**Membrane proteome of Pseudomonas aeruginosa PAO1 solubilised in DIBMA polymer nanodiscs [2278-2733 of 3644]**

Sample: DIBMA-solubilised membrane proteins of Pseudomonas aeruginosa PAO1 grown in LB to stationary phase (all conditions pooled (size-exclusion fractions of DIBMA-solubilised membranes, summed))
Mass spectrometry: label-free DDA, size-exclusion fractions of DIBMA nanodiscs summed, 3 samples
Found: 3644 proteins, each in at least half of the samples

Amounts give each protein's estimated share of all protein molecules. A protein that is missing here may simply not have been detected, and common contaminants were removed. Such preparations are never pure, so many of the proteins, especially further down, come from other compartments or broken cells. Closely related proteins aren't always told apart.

| id | description | amount (ppm) | found in |
| --- | --- | --- | --- |
| flgI | Flagellar P-ring protein | 12 | 3/3 |
| PA2584 | CDP-diacylglycerol--glycerol-3-phosphate 3-phosphatidyltransferase | 12 | 3/3 |
| holC | DNA polymerase III subunit chi | 12 | 3/3 |
| nudC | NAD-capped RNA hydrolase NudC | 12 | 3/3 |
| PA0071 |  | 12 | 3/3 |
| PA1269 | probable transcriptional regulator | 12 | 3/3 |
| PA3310 | conserved hypothetical protein | 12 | 3/3 |
| PA5035 | glutamate synthase small chain | 12 | 3/3 |
| PA5433 | conserved hypothetical protein | 12 | 3/3 |
| tssA1 | Type VI secretion system component TssA1 | 12 | 3/3 |
| PA3761 | N-Acetyl-D-Glucosamine phosphotransferase system transporter | 12 | 3/3 |
| PA3260 | probable transcriptional regulator | 12 | 3/3 |
| PA2731 | Uncharacterized protein | 12 | 3/3 |
| PA2229 | conserved hypothetical protein | 12 | 3/3 |
| hemA | Glutamyl-tRNA reductase | 12 | 3/3 |
| PA4048 | hypothetical protein | 12 | 3/3 |
| dctB | C4-dicarboxylate transport sensor protein DctB | 12 | 3/3 |
| PA2761 | hypothetical protein | 12 | 3/3 |
| mnmE | tRNA modification GTPase MnmE | 12 | 3/3 |
| trpF | N-(5'-phosphoribosyl)anthranilate isomerase | 12 | 3/3 |
| PA5155 | amino acid (lysine/arginine/ornithine/histidine/octopine) ABC transporter membrane protein | 12 | 3/3 |
| PA1294 | ribonuclease D | 12 | 3/3 |
| PA1964 | probable ATP-binding component of ABC transporter | 12 | 3/3 |
| PA0196 | pyridine nucleotide transhydrogenase, beta subunit | 12 | 3/3 |
| mnmG | tRNA uridine 5-carboxymethylaminomethyl modification enzyme MnmG | 12 | 3/3 |
| PA4518 | hypothetical protein | 12 | 2/3 |
| PA3023 | Probable lipid kinase YegS-like | 12 | 3/3 |
| PA2067 | probable hydrolase | 12 | 3/3 |
| PA3560 | phosphotransferase system transporter fructose-specific IIBC component, FruA | 12 | 3/3 |
| PA3334 |  | 12 | 2/3 |
| PA0543 | hypothetical protein | 12 | 3/3 |
| PA4644 | hypothetical protein | 12 | 3/3 |
| PA5036 | glutamate synthase large chain precursor | 12 | 3/3 |
| PA3576 | hypothetical protein | 12 | 3/3 |
| PA0752 | conserved hypothetical protein | 12 | 3/3 |
| PA4853 | Putative Fis-like DNA-binding protein | 12 | 2/3 |
| rlmH | Ribosomal RNA large subunit methyltransferase H | 12 | 3/3 |
| PA4286 | hypothetical protein | 12 | 3/3 |
| PA1304 | probable oligopeptidase | 12 | 3/3 |
| PA1799 | two-component response regulator, ParR | 12 | 3/3 |
| PA3979 | hypothetical protein | 12 | 3/3 |
| rppH | RNA pyrophosphohydrolase | 12 | 3/3 |
| PA4841 | Uncharacterized Nudix hydrolase PA4841 | 12 | 3/3 |
| PA3574.1 | Uncharacterized protein | 12 | 3/3 |
| PA5329 | conserved hypothetical protein | 12 | 3/3 |
| PA4340 | hypothetical protein | 12 | 3/3 |
| PA4185 | probable transcriptional regulator | 12 | 3/3 |
| PA1091 | flagellar glycosyl transferase, FgtA | 12 | 3/3 |
| PA5236 | probable aromatic hydrocarbon reductase | 12 | 3/3 |
| PA5509 | hypothetical protein | 12 | 3/3 |
| PA1755 | hypothetical protein | 11 | 3/3 |
| PA5104 | conserved hypothetical protein | 11 | 3/3 |
| betI | HTH-type transcriptional regulator BetI | 11 | 3/3 |
| PA2393 | putative dipeptidase | 11 | 3/3 |
| PA0756 | probable two-component response regulator | 11 | 3/3 |
| PA1450 | conserved hypothetical protein | 11 | 3/3 |
| modC | Molybdenum import ATP-binding protein ModC | 11 | 3/3 |
| glnE | Bifunctional glutamine synthetase adenylyltransferase/adenylyl-removing enzyme | 11 | 3/3 |
| PA0065 | 5'-nucleotidase | 11 | 3/3 |
| PA1057 |  | 11 | 3/3 |
| PA2692 | probable transcriptional regulator | 11 | 3/3 |
| hutF | Formimidoylglutamate deiminase | 11 | 3/3 |
| ureA | Urease subunit gamma | 11 | 3/3 |
| PA3685 |  | 11 | 3/3 |
| xseA | Exodeoxyribonuclease 7 large subunit | 11 | 3/3 |
| PA5428 | probable transcriptional regulator | 11 | 3/3 |
| PA4354 | conserved hypothetical protein | 11 | 2/3 |
| cyoA | Cytochrome bo(3) ubiquinol oxidase subunit 2 | 11 | 3/3 |
| PA2381 | hypothetical protein | 11 | 3/3 |
| estA | Esterase EstA | 11 | 3/3 |
| PA1960 | hypothetical protein | 11 | 3/3 |
| amiC | Aliphatic amidase expression-regulating protein | 11 | 3/3 |
| PA1285 | probable transcriptional regulator | 11 | 3/3 |
| PA3054 | putative carboxypeptidase | 11 | 3/3 |
| PA2378 | probable aldehyde dehydrogenase | 11 | 3/3 |
| PA2801 | hypothetical protein | 11 | 3/3 |
| PA4043 | geranyltranstransferase | 11 | 3/3 |
| PA3430 | Putative aldolase class 2 protein PA3430 | 11 | 3/3 |
| PA5519 | conserved hypothetical protein | 11 | 3/3 |
| PA1200 | conserved hypothetical protein | 11 | 3/3 |
| PA3754 | hypothetical protein | 11 | 3/3 |
| PA3396 | NosL protein | 11 | 3/3 |
| tilS | tRNA(Ile)-lysidine synthase | 11 | 3/3 |
| PA3928 | hypothetical protein | 11 | 2/3 |
| PA2771 | diguanylate cyclase with a self-blocked I-site, Dcsbis | 11 | 3/3 |
| PA4283 | exodeoxyribonuclease V alpha chain | 11 | 3/3 |
| PA4010 | Putative 3-methyladenine DNA glycosylase | 11 | 3/3 |
| PA1027 | delta1-Piperideine-6-carboxylate dehydrogenase | 11 | 3/3 |
| PA0159 | probable transcriptional regulator | 11 | 3/3 |
| PA4050 | phosphatidylglycerophosphatase A | 11 | 2/3 |
| PA3092 | 2,4-dienoyl-CoA reductase FadH1 | 11 | 3/3 |
| ubiD | 3-octaprenyl-4-hydroxybenzoate carboxy-lyase | 11 | 3/3 |
| PA1316 | probable major facilitator superfamily (MFS) transporter | 11 | 3/3 |
| mutL | DNA mismatch repair protein MutL | 11 | 3/3 |
| PA0438 | cytosine permease | 11 | 3/3 |
| recR | Recombination protein RecR | 11 | 3/3 |
| PA1354 | hypothetical protein | 10 | 3/3 |
| PA3441 | probable molybdopterin-binding protein | 10 | 3/3 |
| PA4796 | hypothetical protein | 10 | 3/3 |
| PA1403 | probable transcriptional regulator | 10 | 3/3 |
| PA1733 | conserved hypothetical protein | 10 | 3/3 |
| PA1706 | type III secretion protein PcrV | 10 | 3/3 |
| PA2408 |  | 10 | 3/3 |
| PA1158 | probable two-component sensor | 10 | 3/3 |
| PA4890 |  | 10 | 3/3 |
| PA2955 | hypothetical protein | 10 | 3/3 |
| PA3241 | hypothetical protein | 10 | 3/3 |
| PA1776 | ECF sigma factor SigX | 10 | 3/3 |
| wspC | Probable biofilm formation methyltransferase WspC | 10 | 3/3 |
| glpK1 | Glycerol kinase 1 | 10 | 3/3 |
| PA0598 | hypothetical protein | 10 | 3/3 |
| PA1195 | N(G),N(G)-dimethylarginine dimethylaminohydrolase | 10 | 2/3 |
| mexR | Multidrug resistance operon repressor | 10 | 3/3 |
| PA3086 | hypothetical protein | 10 | 3/3 |
| PA0344 | hypothetical protein | 10 | 3/3 |
| PA5512 |  | 10 | 3/3 |
| PA4877 | hypothetical protein | 10 | 3/3 |
| PA2902 | hypothetical protein | 10 | 3/3 |
| PA2894 | hypothetical protein | 10 | 3/3 |
| PA2260 | hypothetical protein | 10 | 3/3 |
| PA1330 | probable short-chain dehydrogenase | 10 | 3/3 |
| PA0144 | hypothetical protein | 10 | 3/3 |
| PA0840 | probable oxidoreductase | 10 | 3/3 |
| hemD | Uroporphyrinogen-III synthase | 9.9 | 3/3 |
| PA0073 |  | 9.9 | 3/3 |
| PA3779 | putative periplasmic substrate binding protein | 9.9 | 3/3 |
| PA1601 | probable aldehyde dehydrogenase | 9.9 | 3/3 |
| PA4375 | Resistance-Nodulation-Cell Division (RND) multidrug efflux transporter MexW | 9.8 | 3/3 |
| PA4002 | rod shape-determining protein | 9.8 | 3/3 |
| PA0170 | hypothetical protein | 9.8 | 3/3 |
| PA4219 | Uncharacterized protein PA4219 | 9.8 | 3/3 |
| PA4065 | hypothetical protein | 9.7 | 3/3 |
| ureC | Urease subunit alpha | 9.7 | 3/3 |
| PA4626 | glycerate dehydrogenase | 9.7 | 3/3 |
| glk | Glucokinase | 9.7 | 3/3 |
| PA1594 | hypothetical protein | 9.6 | 3/3 |
| prtR | HTH-type transcriptional regulator PrtR | 9.6 | 3/3 |
| PA4066 | hypothetical protein | 9.6 | 2/3 |
| rsmC | Ribosomal RNA small subunit methyltransferase C | 9.6 | 3/3 |
| rlmD | 23S rRNA (uracil(1939)-C(5))-methyltransferase RlmD | 9.6 | 3/3 |
| PA0007 | hypothetical protein | 9.6 | 3/3 |
| kup | Probable potassium transport system protein Kup | 9.6 | 3/3 |
| PA0072 |  | 9.6 | 3/3 |
| nirQ | Denitrification regulatory protein NirQ | 9.6 | 3/3 |
| PA4703 | hypothetical protein | 9.6 | 3/3 |
| pys2 | Pyocin-S2 | 9.6 | 3/3 |
| PA2613 | conserved hypothetical protein | 9.5 | 3/3 |
| PA4497 | Tripeptide-binding protein | 9.5 | 3/3 |
| PA2972 | 7-methyl-GTP pyrophosphatase | 9.5 | 3/3 |
| PA2608 | conserved hypothetical protein | 9.4 | 3/3 |
| PA0364 |  | 9.4 | 3/3 |
| PA1357 | conserved hypothetical protein | 9.4 | 3/3 |
| PA4718 | hypothetical protein | 9.4 | 3/3 |
| plsX | Phosphate acyltransferase | 9.4 | 3/3 |
| PA3297 | probable ATP-dependent helicase | 9.4 | 3/3 |
| PA1217 | probable 2-isopropylmalate synthase | 9.4 | 3/3 |
| PA5206 | acetylornithine deacetylase | 9.4 | 3/3 |
| PA4604 | conserved hypothetical protein | 9.3 | 3/3 |
| eutC | Ethanolamine ammonia-lyase small subunit | 9.3 | 3/3 |
| PA1113 | probable ATP-binding/permease fusion ABC transporter | 9.3 | 3/3 |
| gmhB | D-glycero-beta-D-manno-heptose-1,7-bisphosphate 7-phosphatase | 9.3 | 3/3 |
| PA4102 |  | 9.3 | 3/3 |
| PA5008 |  | 9.3 | 3/3 |
| PA4012 | hypothetical protein | 9.2 | 3/3 |
| PA4062 | hypothetical protein | 9.2 | 3/3 |
| ftsQ | Cell division protein FtsQ | 9.2 | 3/3 |
| PA3520 | putative periplasmic substrate binding protein | 9.2 | 3/3 |
| truA | tRNA pseudouridine synthase A | 9.1 | 3/3 |
| PA1593 | hypothetical protein | 9.1 | 3/3 |
| PA2372 | hypothetical protein | 9.1 | 3/3 |
| PA2010 |  | 9.1 | 3/3 |
| PA0849 | thioredoxin reductase 2 | 9.1 | 3/3 |
| anvM | Anaerobic and virulence modulator AnvM | 9.1 | 3/3 |
| PA4674 | Antitoxin HigA | 9.1 | 3/3 |
| PA1790 | hypothetical protein | 9.1 | 3/3 |
| pitA | L-methionine sulfoximine/L-methionine sulfone acetyltransferase | 9 | 3/3 |
| PA0944 | phosphoribosylaminoimidazole synthetase | 9 | 3/3 |
| PA2989 | hypothetical protein | 9 | 3/3 |
| PA2885 | putative repressor of atu genes | 9 | 3/3 |
| PA2459 | hypothetical protein | 9 | 3/3 |
| acyP | Acylphosphatase | 9 | 3/3 |
| PA3085 | hypothetical protein | 8.9 | 3/3 |
| PA4619 | probable c-type cytochrome | 8.9 | 3/3 |
| PA2527 |  | 8.9 | 3/3 |
| queC | 7-cyano-7-deazaguanine synthase | 8.9 | 3/3 |
| PA2959 | conserved hypothetical protein | 8.9 | 3/3 |
| braD | High-affinity branched-chain amino acid transport system permease protein BraD | 8.8 | 3/3 |
| cheB3 | Protein-glutamate methylesterase/protein-glutamine glutaminase 3 | 8.8 | 3/3 |
| pdxY | Pyridoxal kinase PdxY | 8.8 | 3/3 |
| PA5202 | hypothetical protein | 8.8 | 3/3 |
| PA3844 | hypothetical protein | 8.8 | 3/3 |
| gcvP2 | Glycine dehydrogenase (decarboxylating) 2 | 8.7 | 3/3 |
| PA2352 | putative glycerophosphoryl diester phosphodiesterase | 8.7 | 3/3 |
| PA0125 | ParD antitoxin | 8.7 | 3/3 |
| tse4 | Toxin protein Tse4 | 8.6 | 3/3 |
| PA3587 | transcriptional regulator MetR | 8.6 | 3/3 |
| gntR | HTH-type transcriptional regulator GntR | 8.6 | 3/3 |
| pmpM | Multidrug resistance protein PmpM | 8.6 | 3/3 |
| PA2399 | pyoverdine synthetase D | 8.6 | 3/3 |
| PA0360 | hypothetical protein | 8.6 | 3/3 |
| PA5412 | hypothetical protein | 8.5 | 3/3 |
| PA4787 | probable transcriptional regulator | 8.5 | 3/3 |
| aat | Leucyl/phenylalanyl-tRNA--protein transferase | 8.5 | 3/3 |
| PA4992 | hypothetical protein | 8.5 | 3/3 |
| PA4134 | hypothetical protein | 8.5 | 3/3 |
| xcpW | Type II secretion system protein J | 8.5 | 3/3 |
| PA2120 | hypothetical protein | 8.4 | 3/3 |
| PA3459 | probable glutamine amidotransferase | 8.4 | 3/3 |
| PA5028 | conserved hypothetical protein | 8.4 | 3/3 |
| PA2895 |  | 8.4 | 3/3 |
| PA1212 | probable major facilitator superfamily (MFS) transporter | 8.4 | 3/3 |
| PA4993 | hypothetical protein | 8.4 | 3/3 |
| PA4887 | probable major facilitator superfamily (MFS) transporter | 8.4 | 3/3 |
| PA5464 | hypothetical protein | 8.4 | 3/3 |
| PA0494 | probable acyl-CoA carboxylase subunit | 8.3 | 3/3 |
| PA0535 | probable transcriptional regulator | 8.3 | 3/3 |
| tpm | Thiopurine S-methyltransferase | 8.3 | 3/3 |
| PA5122 | hypothetical protein | 8.3 | 3/3 |
| tam | Trans-aconitate 2-methyltransferase | 8.3 | 3/3 |
| PA5096 | probable binding protein component of ABC transporter | 8.2 | 3/3 |
| PA2533 | probable sodium:alanine symporter | 8.2 | 3/3 |
| brlR | Transcriptional regulator BrlR | 8.2 | 2/3 |
| PA3974 | Lost Adherence Sensor, LadS | 8.2 | 3/3 |
| PA3568 | Uncharacterized protein PA3568 | 8.2 | 3/3 |
| PA2728 | hypothetical protein | 8.2 | 3/3 |
| dgt2 | Deoxyguanosinetriphosphate triphosphohydrolase-like protein | 8.2 | 3/3 |
| PA2727 | hypothetical protein | 8.2 | 3/3 |
| PA1558 | hypothetical protein | 8.2 | 3/3 |
| PA3717 | probable peptidyl-prolyl cis-trans isomerase, FkbP-type | 8.2 | 3/3 |
| PA0350 | dihydrofolate reductase | 8.2 | 3/3 |
| PA2184 | conserved hypothetical protein | 8.2 | 3/3 |
| PA5456 | putative glycosyltransferase | 8.2 | 3/3 |
| PA3130 | hypothetical protein | 8.1 | 3/3 |
| PA4323 | hypothetical protein | 8.1 | 3/3 |
| PA4679 | hypothetical protein | 8.1 | 3/3 |
| PA0736 | hypothetical protein | 8.1 | 3/3 |
| PA2745 | probable hydrolase | 8 | 3/3 |
| xcpU | Type II secretion system protein H | 8 | 3/3 |
| tla3 | Type VI lipase adapter protein Tla3 | 8 | 3/3 |
| PA2954 | hypothetical protein | 8 | 3/3 |
| PA4955 | hypothetical protein | 8 | 3/3 |
| PA4327 | hypothetical protein | 7.9 | 3/3 |
| PA0713 | hypothetical protein | 7.9 | 3/3 |
| PA0293 | N-carbamoylputrescine amidohydrolase | 7.9 | 3/3 |
| PA0471 |  | 7.9 | 3/3 |
| PA2787 | carboxypeptidase G2 precursor | 7.9 | 3/3 |
| PA1741 | hypothetical protein | 7.9 | 2/3 |
| PA2810 | two-component sensor, CopS | 7.9 | 3/3 |
| PA2931 |  | 7.9 | 3/3 |
| PA2367 |  | 7.9 | 3/3 |
| PA4368 | hypothetical protein | 7.9 | 3/3 |
| PA3495 | endonuclease III | 7.9 | 3/3 |
| PA1114 | hypothetical protein | 7.8 | 3/3 |
| PA2173 | hypothetical protein | 7.8 | 3/3 |
| PA0927 | D-lactate dehydrogenase (fermentative) | 7.8 | 3/3 |
| PA3251 | hypothetical protein | 7.8 | 3/3 |
| PA0478 | probable N-acetyltransferase | 7.8 | 3/3 |
| PA3343 | diguanylate cyclase HsbD | 7.7 | 3/3 |
| PA2020 |  | 7.7 | 3/3 |
| gph1 | Phosphoglycolate phosphatase 1 | 7.7 | 3/3 |
| PA1474 | hypothetical protein | 7.7 | 3/3 |
| PA1611 | hybrid sensor kinase | 7.7 | 3/3 |
| PA0801 | hypothetical protein | 7.7 | 2/3 |
| ctpL | Methyl-accepting chemotaxis protein CtpL | 7.6 | 3/3 |
| PA5353 | glycolate oxidase subunit GlcF | 7.6 | 3/3 |
| PA0496 | conserved hypothetical protein | 7.6 | 3/3 |
| PA0418 | hypothetical protein | 7.5 | 3/3 |
| PA3350 | hypothetical protein | 7.5 | 3/3 |
| PA3888 | OpuC ABC transporter, permease protein, OpuCD | 7.5 | 3/3 |
| PA5457 | methyltransferase | 7.5 | 3/3 |
| selU | tRNA 2-selenouridine synthase | 7.5 | 3/3 |
| PA5262 |  | 7.5 | 3/3 |
| PA1164 | conserved hypothetical protein | 7.5 | 3/3 |
| PA0540 | hypothetical protein | 7.4 | 3/3 |
| PA3345 | Histidine phosphotransfer protein HptB | 7.4 | 3/3 |
| PA2750 | hypothetical protein | 7.4 | 3/3 |
| PA0985 | pyocin S5 | 7.4 | 3/3 |
| rmd | GDP-6-deoxy-D-mannose reductase | 7.4 | 3/3 |
| PA0860 | probable ATP-binding/permease fusion ABC transporter | 7.3 | 3/3 |
| PA1997 | probable AMP-binding enzyme | 7.3 | 3/3 |
| fliI | Flagellum-specific ATP synthase | 7.3 | 3/3 |
| PA1965 | hypothetical protein | 7.3 | 3/3 |
| PA0367 |  | 7.3 | 3/3 |
| PA4435 | probable acyl-CoA dehydrogenase | 7.2 | 3/3 |
| PA2004 | conserved hypothetical protein | 7.2 | 3/3 |
| folX | Dihydroneopterin triphosphate 2'-epimerase | 7.2 | 3/3 |
| PA0848 | alkyl hydroperoxide reductase , AhpB | 7.2 | 3/3 |
| PA2414 | L-sorbosone dehydrogenase | 7.2 | 3/3 |
| PA0063 | hypothetical protein | 7.1 | 3/3 |
| PA3891 | OpuC ABC transporter, ATP-binding protein, OpuCA | 7.1 | 3/3 |
| PA4063 | hypothetical protein | 7.1 | 3/3 |
| PA0577 | DNA primase | 7.1 | 3/3 |
| PA0312 | conserved hypothetical protein | 7.1 | 3/3 |
| PA2031 | hypothetical protein | 7.1 | 3/3 |
| PA3767 | conserved hypothetical protein | 7.1 | 3/3 |
| nirC | Cytochrome c55X | 7.1 | 3/3 |
| PA1644 | conserved hypothetical protein | 7 | 3/3 |
| dxr | 1-deoxy-D-xylulose 5-phosphate reductoisomerase | 7 | 3/3 |
| PA0951 | UPF0761 membrane protein PA0951 | 7 | 3/3 |
| clsA | Cardiolipin synthase A | 7 | 3/3 |
| PA0584 | tRNA nucleotidyl transferase | 7 | 3/3 |
| xcpX | Type II secretion system protein K | 7 | 3/3 |
| PA1452 | flagellar biosynthesis protein FlhA | 6.9 | 3/3 |
| PA0575 | redox regulator of c_di_GMP, RmcA | 6.9 | 3/3 |
| dgcP | Diguanylate cyclase DgcP | 6.9 | 3/3 |
| PA2790 | hypothetical protein | 6.9 | 3/3 |
| PA4361 | probable oxidoreductase | 6.9 | 3/3 |
| PA2751 | conserved hypothetical protein | 6.9 | 2/3 |
| PA3346 | HptB-dependent secretion and biofilm regulator HsbR | 6.9 | 3/3 |
| PA3344 | ATP-dependent DNA helicase RecQ | 6.8 | 3/3 |
| pxpA1 | 5-oxoprolinase subunit A 1 | 6.8 | 3/3 |
| PA5370 | probable major facilitator superfamily (MFS) transporter | 6.8 | 3/3 |
| PA1161 | rRNA methyltransferase | 6.8 | 3/3 |
| PA0414 | probable methylesterase | 6.8 | 3/3 |
| rlmG | Ribosomal RNA large subunit methyltransferase G | 6.8 | 3/3 |
| PA2846 | probable transcriptional regulator | 6.8 | 3/3 |
| PA0124 | ParE toxin | 6.8 | 3/3 |
| miaB | tRNA-2-methylthio-N(6)-dimethylallyladenosine synthase | 6.7 | 3/3 |
| PA1486 | beta-peptidyl aminopeptidase | 6.7 | 3/3 |
| nadB | L-aspartate oxidase | 6.7 | 3/3 |
| PA0182 | probable short-chain dehydrogenase | 6.7 | 3/3 |
| PA0841 | hypothetical protein | 6.7 | 3/3 |
| PA5522 | Glutamylpolyamine synthetase | 6.7 | 3/3 |
| PA0291 | Anaerobically-induced outer membrane porin OprE precursor | 6.7 | 3/3 |
| PA1028 | L-Pipecolate oxidase | 6.7 | 3/3 |
| fdhE | Protein FdhE homolog | 6.6 | 3/3 |
| PA2417 | probable transcriptional regulator | 6.6 | 3/3 |
| PA2872 | hypothetical protein | 6.6 | 3/3 |
| nhaP2 | K(+)/H(+) antiporter NhaP2 | 6.6 | 3/3 |
| PA3469 | conserved hypothetical protein | 6.6 | 3/3 |
| PA0757 | probable two-component sensor | 6.6 | 3/3 |
| PA2463 | hypothetical protein | 6.5 | 3/3 |
| ruvB | Holliday junction branch migration complex subunit RuvB | 6.5 | 3/3 |
| PA3204 | two-component response regulator CpxR | 6.5 | 3/3 |
| trmA | tRNA/tmRNA (uracil-C(5))-methyltransferase | 6.5 | 3/3 |
| PA5542 | Pseudomonas imipenem beta-lactamase PIB-1 | 6.5 | 3/3 |
| murI | Glutamate racemase | 6.5 | 3/3 |
| PA0120 | probable transcriptional regulator | 6.5 | 3/3 |
| cobL | Precorrin-6Y C(5,15)-methyltransferase [decarboxylating] | 6.5 | 3/3 |
| PA5095 | probable permease of ABC transporter | 6.5 | 3/3 |
| PA5530 | C5-dicarboxylate transporter | 6.4 | 3/3 |
| PA2809 | two-component response regulator, CopR | 6.4 | 3/3 |
| PA1841 | hypothetical protein | 6.4 | 3/3 |
| PA3715 | hypothetical protein | 6.4 | 3/3 |
| PA4380 | two-component sensor ColS | 6.4 | 3/3 |
| glpF | Glycerol uptake facilitator protein | 6.4 | 2/3 |
| PA2877 | probable transcriptional regulator | 6.4 | 3/3 |
| PA3942 | acyl-CoA thioesterase II | 6.4 | 3/3 |
| PA0582 | dihydroneopterin aldolase | 6.4 | 3/3 |
| PA1728 | hypothetical protein | 6.3 | 3/3 |
| PA3135 | probable transcriptional regulator | 6.3 | 3/3 |
| PA1225 | FAD-dependent NADPH:quinone reductase | 6.3 | 3/3 |
| oprB | Porin B | 6.3 | 3/3 |
| PA3133 |  | 6.3 | 3/3 |
| PA0377 | hypothetical protein | 6.3 | 3/3 |
| PA0657 | probable ATPase | 6.3 | 3/3 |
| PA2029 | hypothetical protein | 6.3 | 3/3 |
| PA3759 | probable aminotransferase | 6.3 | 3/3 |
| PA3535 | probable serine protease | 6.3 | 3/3 |
| PA1527 | conserved hypothetical protein | 6.3 | 3/3 |
| rmuC | DNA recombination protein RmuC homolog | 6.3 | 3/3 |
| PA4469 | hypothetical protein | 6.3 | 2/3 |
| PA2024 | Uncharacterized protein PA2024 | 6.3 | 3/3 |
| truD | tRNA pseudouridine synthase D | 6.3 | 3/3 |
| PA0847 | diguanylate cyclase | 6.3 | 3/3 |
| PA3053 | probable hydrolytic enzyme | 6.3 | 3/3 |
| nhaB | Na(+)/H(+) antiporter NhaB | 6.3 | 3/3 |
| PA1434 | hypothetical protein | 6.2 | 3/3 |
| PA0231 | beta-ketoadipate enol-lactone hydrolase | 6.2 | 3/3 |
| fptA | Fe(3+)-pyochelin receptor | 6.2 | 3/3 |
| PA2583 | probable sensor/response regulator hybrid | 6.2 | 3/3 |
| PA5529 | probable sodium/proton antiporter | 6.2 | 3/3 |
| PA1675 | conserved hypothetical protein | 6.2 | 3/3 |
| PA4197 |  | 6.2 | 3/3 |
| PA2263 | probable 2-hydroxyacid dehydrogenase | 6.1 | 3/3 |
| PA3727 | hypothetical protein | 6.1 | 3/3 |
| PA3766 | probable aromatic amino acid transporter | 6.1 | 3/3 |
| carP | Calcium-regulated beta-propeller protein CarP | 6.1 | 3/3 |
| PA4200 | hypothetical protein | 6.1 | 3/3 |
| PA0404 | Putative pre-16S rRNA nuclease | 6.1 | 3/3 |
| PA1383 | hypothetical protein | 6.1 | 3/3 |
| PA5515 | hypothetical protein | 6.1 | 3/3 |
| PA4588 | glutamate dehydrogenase | 6.1 | 3/3 |
| PA3122 | probable transcriptional regulator | 6.1 | 3/3 |
| PA1315 | probable transcriptional regulator | 6.1 | 3/3 |
| PA2251 | hypothetical protein | 6 | 3/3 |
| PA4781 | Cyclic di-GMP phosphodiesterase PA4781 | 6 | 3/3 |
| arnC | Undecaprenyl-phosphate 4-deoxy-4-formamido-L-arabinose transferase | 6 | 3/3 |
| PA1602 | probable oxidoreductase | 6 | 3/3 |
| PA5151 | hypothetical protein | 6 | 2/3 |
| PA2725 | probable chaperone | 6 | 3/3 |
| PA4579 | hypothetical protein | 6 | 3/3 |
| PA3009 | hypothetical protein | 6 | 2/3 |
| PA1604 | hypothetical protein | 6 | 3/3 |
| PA3986 | hypothetical protein | 6 | 3/3 |
| lpxK | Tetraacyldisaccharide 4'-kinase | 6 | 3/3 |
| PA2706 | hypothetical protein | 6 | 2/3 |
| PA5432 | probable acetyltransferase | 5.9 | 2/3 |
| PA2760 |  | 5.9 | 3/3 |
| PA1545 | Uncharacterized protein PA1545 | 5.9 | 3/3 |
| PA4318 | hypothetical protein | 5.9 | 3/3 |
| PA3676 |  | 5.9 | 3/3 |
| PA5270 | hypothetical protein | 5.9 | 3/3 |
| holB | DNA polymerase III subunit delta' | 5.9 | 3/3 |
| PA0431 | hypothetical protein | 5.8 | 3/3 |
| pcaB | 3-carboxy-cis,cis-muconate cycloisomerase | 5.8 | 3/3 |
| pchR | Regulatory protein PchR | 5.8 | 3/3 |
| PA2653 | probable transporter | 5.8 | 3/3 |
| PA2424 |  | 5.8 | 3/3 |
| csd | Probable cysteine desulfurase | 5.8 | 3/3 |
| PA4478 | dTTP/UTP pyrophosphatase | 5.7 | 3/3 |
| PA0171 | hypothetical protein | 5.7 | 3/3 |
| PA2729 | hypothetical protein | 5.7 | 3/3 |
| PA1603 | probable transcriptional regulator | 5.7 | 3/3 |
| PA2121 | probable transcriptional regulator | 5.7 | 3/3 |
| PA1222 | probable membrane-bound lytic murein transglycolase A | 5.7 | 3/3 |
| PA5485 |  | 5.7 | 3/3 |
| PA0732 | hypothetical protein | 5.7 | 3/3 |
| PA3424 | hypothetical protein | 5.7 | 3/3 |
| PA2225 | hypothetical protein | 5.7 | 3/3 |
| thiE | Thiamine-phosphate synthase | 5.6 | 3/3 |
| pqsA | Anthranilate--CoA ligase | 5.6 | 3/3 |
| PA3796 | hypothetical protein | 5.6 | 3/3 |
| PA1398 | hypothetical protein | 5.6 | 3/3 |
| PA0988 | hypothetical protein | 5.5 | 3/3 |
| PA3693 | Macro domain-containing protein PA3693 | 5.5 | 3/3 |
| PA4969 | Cyclic AMP (cAMP) Phosphodiesterase, CpdA | 5.5 | 3/3 |
| PA3886 | hypothetical protein | 5.5 | 3/3 |
| PA4347 | hypothetical protein | 5.5 | 3/3 |
| PA3087 | hypothetical protein | 5.5 | 3/3 |
| PA2419 | probable hydrolase | 5.5 | 3/3 |
| ispD | 2-C-methyl-D-erythritol 4-phosphate cytidylyltransferase | 5.5 | 3/3 |
| PA3316 | probable permease of ABC transporter | 5.5 | 3/3 |
| PA4488 |  | 5.4 | 3/3 |
| PA2601 | probable transcriptional regulator | 5.4 | 3/3 |
| PA3989 | DNA polymerase III, delta subunit | 5.4 | 3/3 |
| PA0458 | probable major facilitator superfamily (MFS) transporter | 5.4 | 3/3 |
| PA2049 | hypothetical protein | 5.4 | 3/3 |
| PA1870 | hypothetical protein | 5.4 | 3/3 |
| pdxA | 4-hydroxythreonine-4-phosphate dehydrogenase | 5.4 | 3/3 |
| PA2169 | hypothetical protein | 5.4 | 3/3 |
| PA0580 | O-sialoglycoprotein endopeptidase | 5.4 | 3/3 |
| PA4305 |  | 5.4 | 3/3 |
| PA3185 | hypothetical protein | 5.4 | 3/3 |
| katB | Catalase | 5.3 | 3/3 |
| PA0739 | probable transcriptional regulator | 5.3 | 3/3 |
| PA3944 | Acetyltransferase PA3944 | 5.3 | 3/3 |
| PA0941 | hypothetical protein | 5.3 | 3/3 |
| PA4780 | conserved hypothetical protein | 5.3 | 3/3 |
| PA2718 | probable transcriptional regulator | 5.3 | 3/3 |
| PA1737 | probable 3-hydroxyacyl-CoA dehydrogenase | 5.2 | 3/3 |
| PA2958 | hypothetical protein | 5.2 | 3/3 |
| PA4591 | hypothetical protein | 5.2 | 3/3 |
| PA4621 | probable oxidoreductase | 5.2 | 3/3 |
| PA2778 | hypothetical protein | 5.2 | 3/3 |
| PA2683 | probable serine/threonine dehydratase, degradative | 5.2 | 3/3 |